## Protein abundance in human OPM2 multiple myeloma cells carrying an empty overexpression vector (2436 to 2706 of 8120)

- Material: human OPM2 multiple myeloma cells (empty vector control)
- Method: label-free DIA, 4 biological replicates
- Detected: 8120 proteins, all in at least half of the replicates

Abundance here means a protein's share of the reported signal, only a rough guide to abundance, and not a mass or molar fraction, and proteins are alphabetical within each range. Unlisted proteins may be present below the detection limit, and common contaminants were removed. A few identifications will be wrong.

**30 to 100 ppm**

| symbol | accession |
| --- | --- |
| ABCD2 | Q9UBJ2 |
| ACAD9 | Q9H845 |
| ACADS | P16219 |
| ACADSB | P45954 |
| ADPRS | Q9NX46 |
| AK4 | P27144 |
| ALDH1B1 | P30837 |
| ALG2 | Q9H553 |
| AMH | P03971 |
| AMPD2 | Q01433 |
| ANAPC7 | Q9UJX3 |
| ANKLE2 | Q86XL3 |
| ANKRD30A | Q9BXX3 |
| AP1S2 | P56377 |
| ARFIP1 | P53367 |
| ARHGEF12 | Q9NZN5 |
| ARPC1B | O15143 |
| ASF1B | Q9NVP2 |
| ATP6V0A1 | Q93050 |
| ATP6V1D | Q9Y5K8 |
| BANP | Q8N9N5 |
| BCKDK | O14874 |
| BCL7C | Q8WUZ0 |
| BDH1 | Q02338 |
| BORCS5 | Q969J3 |
| BPGM | P07738 |
| BRD9 | Q9H8M2 |
| BUD13 | Q9BRD0 |
| BUD31 | P41223 |
| C8orf33 | Q9H7E9 |
| CASP7 | P55210 |
| CBL | P22681 |
| CCDC12 | Q8WUD4 |
| CCDC88C | Q9P219 |
| CCNK | O75909 |
| CD46 | P15529 |
| CDC40 | O60508 |
| CDCA2 | Q69YH5 |
| CGGBP1 | Q9UFW8 |
| CHRAC1 | Q9NRG0 |
| CIAO2A | Q9H5X1 |
| CKAP2 | Q8WWK9 |
| CLASP2 | O75122 |
| CNOT2 | Q9NZN8 |
| CNOT7 | Q9UIV1 |
| CNPY3 | Q9BT09 |
| COG7 | P83436 |
| COMMD2 | Q86X83 |
| CPT2 | P23786 |
| CTDSPL2 | Q05D32 |
| CTU1 | Q7Z7A3 |
| CTU2 | Q2VPK5 |
| CYP51A1 | Q16850 |
| DAP | P51397 |
| DCTD | P32321 |
| DDRGK1 | Q96HY6 |
| DDX56 | Q9NY93 |
| DFFA | O00273 |
| DGCR8 | Q8WYQ5 |
| DHCR24 | Q15392 |
| DHODH | Q02127 |
| DHX37 | Q8IY37 |
| DHX8 | Q14562 |
| DLG1 | Q12959 |
| DLG3 | Q92796 |
| DNAJC10 | Q8IXB1 |
| DNAJC11 | Q9NVH1 |
| DNTTIP2 | Q5QJE6 |
| DPYD | Q12882 |
| EIF1AD | Q8N9N8 |
| EIF2B3 | Q9NR50 |
| EIPR1 | Q53HC9 |
| EML3 | Q32P44 |
| ENO2 | P09104 |
| EPB41 | P11171 |
| EPB41L2 | O43491 |
| EPS15L1 | Q9UBC2 |
| ERI3 | O43414 |
| EXOSC9 | Q06265 |
| FIS1 | Q9Y3D6 |
| FTO | Q9C0B1 |
| FYCO1 | Q9BQS8 |
| GABARAP | O95166 |
| GAPVD1 | Q14C86 |
| GCA | P28676 |
| GCLM | P48507 |
| GGA1 | Q9UJY5 |
| GLB1 | P16278 |
| GLE1 | Q53GS7 |
| GNG5 | P63218 |
| GNS | P15586 |
| GOLGA4 | Q13439 |
| GOLGB1 | Q14789 |
| GOLPH3L | Q9H4A5 |
| GPAA1 | O43292 |
| GPD1L | Q8N335 |
| GPX4 | P36969 |
| GSTA5 | Q7RTV2 |
| GTF3C2 | Q8WUA4 |
| GTF3C4 | Q9UKN8 |
| GTF3C5 | Q9Y5Q8 |
| H6PD | O95479 |
| HDHD2 | Q9H0R4 |
| HELZ2 | Q9BYK8 |
| HEXIM1 | O94992 |
| HGF | P14210 |
| HIRIP3 | Q9BW71 |
| HMOX2 | P30519 |
| HSPA13 | P48723 |
| HTATIP2 | Q9BUP3 |
| HTRA2 | O43464 |
| HTT | P42858 |
| ILKAP | Q9H0C8 |
| INF2 | Q27J81 |
| IRAG2 | Q12912 |
| ITGAV | P06756 |
| KMT2B | Q9UMN6 |
| KRI1 | Q8N9T8 |
| LARP7 | Q4G0J3 |
| LENG9 | Q96B70 |
| LIN7C | Q9NUP9 |
| LPCAT1 | Q8NF37 |
| LRRC41 | Q15345 |
| LRWD1 | Q9UFC0 |
| LSG1 | Q9H089 |
| LSM14B | Q9BX40 |
| LTN1 | O94822 |
| LTV1 | Q96GA3 |
| MAD2L1 | Q13257 |
| MAGT1 | Q9H0U3 |
| MAML1 | Q92585 |
| MAN2C1 | Q9NTJ4 |
| MAP1S | Q66K74 |
| MAVS | Q7Z434 |
| MCRIP1 | C9JLW8 |
| MEPCE | Q7L2J0 |
| MFAP1 | P55081 |
| MGST3 | O14880 |
| MICOS13 | Q5XKP0 |
| MMAB | Q96EY8 |
| MMUT | P22033 |
| MRPL15 | Q9P015 |
| MRPL23 | Q16540 |
| MRPL24 | Q96A35 |
| MRPL37 | Q9BZE1 |
| MRPL43 | Q8N983 |
| MRPL45 | Q9BRJ2 |
| MRPL46 | Q9H2W6 |
| MRPS28 | Q9Y2Q9 |
| MTA1 | Q13330 |
| NAA25 | Q14CX7 |
| NCDN | Q9UBB6 |
| NCK1 | P16333 |
| NCOR2 | Q9Y618 |
| NIP7 | Q9Y221 |
| NIPSNAP2 | O75323 |
| NIPSNAP3A | Q9UFN0 |
| NLE1 | Q9NVX2 |
| NLRP2 | Q9NX02 |
| NOSIP | Q9Y314 |
| NR2C2AP | Q86WQ0 |
| NRF1 | Q16656 |
| NSMCE4A | Q9NXX6 |
| NT5DC1 | Q5TFE4 |
| NUFIP2 | Q7Z417 |
| OCIAD2 | Q56VL3 |
| OGFOD1 | Q8N543 |
| OTUD6B | Q8N6M0 |
| OXSM | Q9NWU1 |
| PAK1IP1 | Q9NWT1 |
| PALM2AKAP2 | Q9Y2D5 |
| PAXX | Q9BUH6 |
| PC | P11498 |
| PCID2 | Q5JVF3 |
| PDE6D | O43924 |
| PEX14 | O75381 |
| PFKFB4 | Q16877 |
| PHF21A | Q96BD5 |
| PHF6 | Q8IWS0 |
| PHKA2 | P46019 |
| PI4KA | P42356 |
| PKN1 | Q16512 |
| PLD3 | Q8IV08 |
| PLIN2 | Q99541 |
| PLOD1 | Q02809 |
| PNO1 | Q9NRX1 |
| PODXL | O00592 |
| POFUT2 | Q9Y2G5 |
| POLA2 | Q14181 |
| POLR1B | Q9H9Y6 |
| POLR1E | Q9GZS1 |
| POLR3A | O14802 |
| PPIL4 | Q8WUA2 |
| PPP1R10 | Q96QC0 |
| PPP4R2 | Q9NY27 |
| PPWD1 | Q96BP3 |
| PRCP | P42785 |
| PRKCB | P05771 |
| PTBP3 | O95758 |
| PTGES2 | Q9H7Z7 |
| PTPRA | P18433 |
| PTRHD1 | Q6GMV3 |
| PURA | Q00577 |
| PWP2 | Q15269 |
| PYM1 | Q9BRP8 |
| RAB15 | P59190 |
| RAB3GAP1 | Q15042 |
| RABGAP1L | Q5R372 |
| RBBP6 | Q7Z6E9 |
| RBM33 | Q96EV2 |
| RCN2 | Q14257 |
| REEP5 | Q00765 |
| RHOC | P08134 |
| RNASEH2B | Q5TBB1 |
| RNF113A | O15541 |
| ROCK1 | Q13464 |
| RTCA | O00442 |
| RUFY1 | Q96T51 |
| SAAL1 | Q96ER3 |
| SAMM50 | Q9Y512 |
| SAR1B | Q9Y6B6 |
| SARS2 | Q9NP81 |
| SCPEP1 | Q9HB40 |
| SEC11A | P67812 |
| SELENOF | O60613 |
| SH3BGRL2 | Q9UJC5 |
| SH3GLB1 | Q9Y371 |
| SLBP | Q14493 |
| SLC25A22 | Q9H936 |
| SLC25A24 | Q6NUK1 |
| SLC4A1AP | Q9BWU0 |
| SLCO4A1 | Q96BD0 |
| SLK | Q9H2G2 |
| SMAP | O00193 |
| SMG8 | Q8ND04 |
| SNAPIN | O95295 |
| SNRPA | P09012 |
| SNTB2 | Q13425 |
| SOS1 | Q07889 |
| SS18 | Q15532 |
| STX12 | Q86Y82 |
| SUGP2 | Q8IX01 |
| TBCC | Q15814 |
| TBL3 | Q12788 |
| TBRG4 | Q969Z0 |
| TMEM33 | P57088 |
| TNFAIP3 | P21580 |
| TNPO2 | O14787 |
| TOM1 | O60784 |
| TRMT10C | Q7L0Y3 |
| TRNT1 | Q96Q11 |
| TXNDC9 | O14530 |
| UBE2R2 | Q712K3 |
| UBE2S | Q16763 |
| UBE2T | Q9NPD8 |
| UBE4A | Q14139 |
| UBR2 | Q8IWV8 |
| UBXN4 | Q92575 |
| UBXN7 | O94888 |
| USP22 | Q9UPT9 |
| UTP14A | Q9BVJ6 |
| UTP3 | Q9NQZ2 |
| VAPB | O95292 |
| VAV2 | P52735 |
| WDR33 | Q9C0J8 |
| WNK1 | Q9H4A3 |
| YTHDF3 | Q7Z739 |
| ZAP70 | P43403 |
| ZFPL1 | O95159 |
| ZNF428 | Q96B54 |
| ZW10 | O43264 |